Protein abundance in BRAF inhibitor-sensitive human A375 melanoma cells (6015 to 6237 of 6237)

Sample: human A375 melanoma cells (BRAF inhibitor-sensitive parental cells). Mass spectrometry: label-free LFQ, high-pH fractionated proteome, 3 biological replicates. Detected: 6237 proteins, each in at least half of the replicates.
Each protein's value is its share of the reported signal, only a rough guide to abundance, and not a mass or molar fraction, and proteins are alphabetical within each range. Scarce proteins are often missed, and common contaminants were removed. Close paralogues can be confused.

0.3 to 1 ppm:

| Gene | Name |
| --- | --- |
| ACD | Adrenocortical dysplasia protein homolog |
| ACSS1 | Acetyl-coenzyme A synthetase 2-like, mitochondrial |
| AGAP1 | Arf-GAP with GTPase, ANK repeat and PH domain-containing protein 1 |
| AGO1 | Protein argonaute-1 |
| ANKRD27 | Ankyrin repeat domain-containing protein 27 |
| AP5Z1 | AP-5 complex subunit zeta-1 |
| APBA2 | Amyloid-beta A4 precursor protein-binding family A member 2 |
| APBA3 | Amyloid-beta A4 precursor protein-binding family A member 3 |
| APOL2 | Apolipoprotein L2 |
| ARHGEF26 | Rho guanine nucleotide exchange factor 26 |
| ATP11B | Phospholipid-transporting ATPase IF |
| B3GALT6 | Beta-1,3-galactosyltransferase 6 |
| BBLN | Bublin coiled-coil protein |
| BCDIN3D | RNA 5'-monophosphate methyltransferase |
| BLTP3B | Bridge-like lipid transfer protein family member 3B |
| BORCS8 | BLOC-1-related complex subunit 8 |
| BRMS1L | Breast cancer metastasis-suppressor 1-like protein |
| CABIN1 | Calcineurin-binding protein cabin-1 |
| CASP9 | Caspase-9 |
| CBS | Cystathionine beta-synthase |
| CCDC102A | Coiled-coil domain-containing protein 102A |
| CELSR1 | Cadherin EGF LAG seven-pass G-type receptor 1 |
| CEP350 | Centrosome-associated protein 350 |
| CHCHD1 | Small ribosomal subunit protein mS37 |
| CLDND1 | Claudin domain-containing protein 1 |
| CNNM4/CNNM2 | Metal transporter CNNM4 |
| CPVL | Probable serine carboxypeptidase CPVL |
| CRBN | Protein cereblon |
| CUEDC1 | CUE domain-containing protein 1 |
| CUEDC2 | CUE domain-containing protein 2 |
| CYP27A1 | Sterol 26-hydroxylase, mitochondrial |
| DBNDD1 | Dysbindin domain-containing protein 1 |
| DCAF11 | DDB1- and CUL4-associated factor 11 |
| DCAF12 | DDB1- and CUL4-associated factor 12 |
| DCP2 | m7GpppN-mRNA hydrolase |
| DLG5 | Disks large homolog 5 |
| DTX2 | Probable E3 ubiquitin-protein ligase DTX2 |
| E2F6 | Transcription factor E2F6 |
| ENOSF1 | Mitochondrial enolase superfamily member 1 |
| EPDR1 | Mammalian ependymin-related protein 1 |
| EPHA4 | Ephrin type-A receptor 4 |
| ETV3 | ETS translocation variant 3 |
| EXO1 | Exonuclease 1 |
| FAM168A | Protein FAM168A |
| FAM222B | Protein FAM222B |
| FAM76B | Protein FAM76B |
| FBXL20 | F-box/LRR-repeat protein 20 |
| FCSK | L-fucose kinase |
| FDX2 | Ferredoxin-2, mitochondrial |
| FLCN | Folliculin |
| FMN1 | Formin-1 |
| FNBP1L | Formin-binding protein 1-like |
| FOXRED2 | FAD-dependent oxidoreductase domain-containing protein 2 |
| FPGT | Fucose-1-phosphate guanylyltransferase |
| FRMD4B | FERM domain containing 4B |
| FYTTD1 | UAP56-interacting factor |
| GALNT4 | Polypeptide N-acetylgalactosaminyltransferase 4 |
| GIGYF1 | GRB10-interacting GYF protein 1 |
| GRAMD1A | Protein Aster-A |
| GTPBP2 | GTP-binding protein 2 |
| GUF1 | Translation factor GUF1, mitochondrial |
| HAPSTR1 | HUWE1-associated protein modifying stress responses 1 |
| HDHD3 | Haloacid dehalogenase-like hydrolase domain-containing protein 3 |
| HMGN1 | Non-histone chromosomal protein HMG-14 |
| HPS5 | BLOC-2 complex member HPS5 |
| IBTK | Inhibitor of Bruton tyrosine kinase |
| IFFO2 | Intermediate filament family orphan 2 |
| IFT46 | Intraflagellar transport protein 46 homolog |
| ITPKC | Inositol-trisphosphate 3-kinase C |
| JADE1 | Protein Jade-1 |
| KDM3A | Lysine-specific demethylase 3A |
| KIAA0930 | Uncharacterized protein KIAA0930 |
| KIAA1671 | Uncharacterized protein KIAA1671 |
| KIFC3 | Kinesin-like protein KIFC3 |
| KMT2B | Histone-lysine N-methyltransferase 2B |
| KMT5A | N-lysine methyltransferase KMT5A |
| KPTN | KICSTOR complex protein kaptin |
| LPCAT3 | Lysophospholipid acyltransferase 5 |
| MAGI1 | Membrane-associated guanylate kinase, WW and PDZ domain-containing protein 1 |
| MAN2C1 | Alpha-mannosidase 2C1 |
| MAP3K11 | Mitogen-activated protein kinase kinase kinase 11 |
| MAPKBP1 | Mitogen-activated protein kinase-binding protein 1 |
| MARCKS | Myristoylated alanine-rich C-kinase substrate |
| METTL17 | Ribosome assembly protein METTL17, mitochondrial |
| MRPS18C | Small ribosomal subunit protein bS18m |
| MTFMT | Methionyl-tRNA formyltransferase, mitochondrial |
| MTNAP1 | Mitochondrial nucleoid-associated protein 1 |
| MXRA7 | Matrix-remodeling-associated protein 7 |
| MYC | Myc proto-oncogene protein |
| MYSM1 | Deubiquitinase MYSM1 |
| NCOA1 | Nuclear receptor coactivator 1 |
| NCOA2 | Nuclear receptor coactivator 2 |
| NCOA7 | Nuclear receptor coactivator 7 |
| NEFL | Neurofilament light polypeptide |
| NEURL4 | Neuralized-like protein 4 |
| NGFR | Tumor necrosis factor receptor superfamily member 16 |
| NHS | Actin remodeling regulator NHS |
| NOTCH1 | Neurogenic locus notch homolog protein 1 |
| PCDH1 | Protocadherin-1 |
| PHF20L1 | PHD finger protein 20-like protein 1 |
| PI4K2B | Phosphatidylinositol 4-kinase type 2-beta |
| PLCB4 | 1-phosphatidylinositol 4,5-bisphosphate phosphodiesterase beta-4 |
| PLTP | Phospholipid transfer protein |
| PMEPA1 | Protein TMEPAI |
| POLR2M | DNA-directed RNA polymerase II subunit GRINL1A |
| PSEN1 | Presenilin-1 |
| RAD9A | Cell cycle checkpoint control protein RAD9A |
| REEP3 | Receptor expression-enhancing protein 3 |
| REX1BD | Required for excision 1-B domain-containing protein |
| RFX7 | DNA-binding protein RFX7 |
| RPGR | X-linked retinitis pigmentosa GTPase regulator |
| SELENOF | Selenoprotein F |
| SETD1B | Histone-lysine N-methyltransferase SETD1B |
| SFXN2 | Sideroflexin-2 |
| SH2D4A | SH2 domain-containing protein 4A |
| SHROOM1 | Protein Shroom1 |
| SLC12A9 | Solute carrier family 12 member 9 |
| SLC16A7 | Monocarboxylate transporter 2 |
| SLC25A33/SLC25A36 | Solute carrier family 25 member 33 |
| SLC7A11 | Cystine/glutamate transporter |
| SNAPC3 | snRNA-activating protein complex subunit 3 |
| SNX16 | Sorting nexin-16 |
| SPATA20 | Spermatogenesis-associated protein 20 |
| SPG7 | Mitochondrial inner membrane m-AAA protease component paraplegin |
| SPNS1 | Protein spinster homolog 1 |
| STARD3 | StAR-related lipid transfer protein 3 |
| SUPT3H | Transcription initiation protein SPT3 homolog |
| TADA2B | Transcriptional adapter 2-beta |
| TCEAL3/TCEAL5/TCEAL6 | Transcription elongation factor A protein-like 3 |
| TCF3 | Transcription factor E2-alpha |
| TIMM10B | Mitochondrial import inner membrane translocase subunit Tim10 B |
| TMEM201 | Transmembrane protein 201 |
| TOM1 | Target of Myb1 membrane trafficking protein |
| TRAM1 | Translocating chain-associated membrane protein 1 |
| TRIM58 | E3 ubiquitin-protein ligase TRIM58 |
| TSEN2 | tRNA-splicing endonuclease subunit Sen2 |
| TTC21B | Tetratricopeptide repeat protein 21B |
| TYW1 | S-adenosyl-L-methionine-dependent tRNA 4-demethylwyosine synthase TYW1 |
| UBE2J2 | Ubiquitin-conjugating enzyme E2 J2 |
| VGF | Neurosecretory protein VGF |
| WWC2 | Protein WWC2 |
| ZFYVE1 | Zinc finger FYVE domain-containing protein 1 |
| ZNF507 | Zinc finger protein 507 |
| ZNF581 | Zinc finger protein 581 |
| ZNRF1 | E3 ubiquitin-protein ligase ZNRF1 |

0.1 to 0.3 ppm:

| Gene | Protein |
| --- | --- |
| ABL1 | Tyrosine-protein kinase ABL1 |
| ACTMAP | Actin maturation protease |
| ADD2 | Beta-adducin |
| AGAP3 | Arf-GAP with GTPase, ANK repeat and PH domain-containing protein 3 |
| ALG11 | GDP-Man:Man(3)GlcNAc(2)-PP-Dol alpha-1,2-mannosyltransferase |
| AP5S1 | AP-5 complex subunit sigma-1 |
| ATP7A | Copper-transporting ATPase 1 |
| ATXN1L | Ataxin-1-like |
| C15orf39 | Uncharacterized protein C15orf39 |
| C8orf88 | Uncharacterized protein C8orf88 |
| CASTOR2 | Cytosolic arginine sensor for mTORC1 subunit 2 |
| CDR2L | Cerebellar degeneration-related protein 2-like |
| CHPF2 | Chondroitin sulfate glucuronyltransferase |
| CIB1 | Calcium and integrin-binding protein 1 |
| CRTC3 | CREB-regulated transcription coactivator 3 |
| DENND5A | DENN domain-containing protein 5A |
| DISC1 | Disrupted in schizophrenia 1 protein |
| DYNC2I1 | Cytoplasmic dynein 2 intermediate chain 1 |
| ENGASE | Cytosolic endo-beta-N-acetylglucosaminidase |
| ENSP00000359483_p.D205G |  |
| ENSP00000381502_p.P345A |  |
| FBXO45 | F-box/SPRY domain-containing protein 1 |
| FKBP14 | Peptidyl-prolyl cis-trans isomerase FKBP14 |
| FOXC1 | Forkhead box protein C1 |
| GARRE1 | Granule associated Rac and RHOG effector protein 1 |
| GPATCH2L | G patch domain-containing protein 2-like |
| GRPEL2 | GrpE protein homolog 2, mitochondrial |
| HASPIN | Serine/threonine-protein kinase haspin |
| ICE1 | Little elongation complex subunit 1 |
| ITPR2 | Inositol 1,4,5-trisphosphate-gated calcium channel ITPR2 |
| KCNN3 | Small conductance calcium-activated potassium channel protein 3 |
| KCTD1 | BTB/POZ domain-containing protein KCTD1 |
| KDM5A | Lysine-specific demethylase 5A |
| KIF7 | Kinesin-like protein KIF7 |
| L3MBTL2 | Lethal(3)malignant brain tumor-like protein 2 |
| LPIN2 | Phosphatidate phosphatase LPIN2 |
| LRCH4 | Leucine-rich repeat and calponin homology domain-containing protein 4 |
| MAP3K3 | Mitogen-activated protein kinase kinase kinase 3 |
| MAP3K6 | Mitogen-activated protein kinase kinase kinase 6 |
| MBLAC1 | Metallo-beta-lactamase domain-containing protein 1 |
| MIER3 | Mesoderm induction early response protein 3 |
| MRNIP | MRN complex-interacting protein |
| MTF1 | Metal regulatory transcription factor 1 |
| NEK1 | Serine/threonine-protein kinase Nek1 |
| NFATC2 | Nuclear factor of activated T-cells, cytoplasmic 2 |
| NTAN1 | Protein N-terminal asparagine amidohydrolase |
| PDE4D | 3',5'-cyclic-AMP phosphodiesterase 4D |
| PDZD2 | PDZ domain-containing protein 2 |
| PLEKHG2 | Pleckstrin homology domain-containing family G member 2 |
| PPARG | Peroxisome proliferator-activated receptor gamma |
| PRELID1 | PRELI domain-containing protein 1, mitochondrial |
| PRKAR1B | cAMP-dependent protein kinase type I-beta regulatory subunit |
| PRR11 | Proline-rich protein 11 |
| RNF10 | E3 ubiquitin-protein ligase RNF10 |
| RNF149 | E3 ubiquitin-protein ligase RNF149 |
| RREB1 | Ras-responsive element-binding protein 1 |
| SCYL3 | Protein-associating with the carboxyl-terminal domain of ezrin |
| SEC14L1 | SEC14-like protein 1 |
| SHB | SH2 domain-containing adapter protein B |
| SLC19A1 | Reduced folate transporter |
| SLC30A9 | Proton-coupled zinc antiporter SLC30A9, mitochondrial |
| SRR | Serine racemase |
| STRADA | STE20-related kinase adapter protein alpha |
| SUSD5 | Sushi domain-containing protein 5 |
| SYNC | Syncoilin |
| TFPI2 | Tissue factor pathway inhibitor 2 |
| THAP4 | Peroxynitrite isomerase THAP4 |
| TRABD | TraB domain-containing protein |
| TRDMT1 | tRNA (cytosine(38)-C(5))-methyltransferase |
| UBN2 | Ubinuclein-2 |
| ULK3 | Serine/threonine-protein kinase ULK3 |
| UNC13B | Protein unc-13 homolog B |
| USP43 | Ubiquitin carboxyl-terminal hydrolase 43 |
| WDR24 | GATOR2 complex protein WDR24 |
| YIPF2 | Protein YIPF2 |
| ZNF691 | Zinc finger protein 691 |

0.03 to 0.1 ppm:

| Gene name | Name |
| --- | --- |
| ITPRIP | Inositol 1,4,5-trisphosphate receptor-interacting protein |
| NCK2 | Cytoplasmic protein NCK2 |